## ercc6l DNA excision repair protein ERCC-6-like in Danio rerio [A2BGR3]

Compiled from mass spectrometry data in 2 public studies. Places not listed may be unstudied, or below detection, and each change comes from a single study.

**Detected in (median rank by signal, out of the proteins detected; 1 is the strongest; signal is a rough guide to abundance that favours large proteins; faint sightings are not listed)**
- embryo	no. 1600 of 3800 (1 study)
- PAC2 cells	no. 2400 of 6400 (1 study)

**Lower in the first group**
- day 14 (stationary phase) vs day 8 (exponential phase) [zebrafish PAC2 embryonic cell line cultured cells]: 3.4x (n=4)
- day 28 (late stationary phase) vs day 4 (early exponential phase) [zebrafish PAC2 embryonic cell line cultured cells]: 6.1x (n=3)
- day 18 (early stationary phase) vs day 7 (mid-exponential phase) [zebrafish PAC2 embryonic cell line cultured cells]: 4.2x (n=3)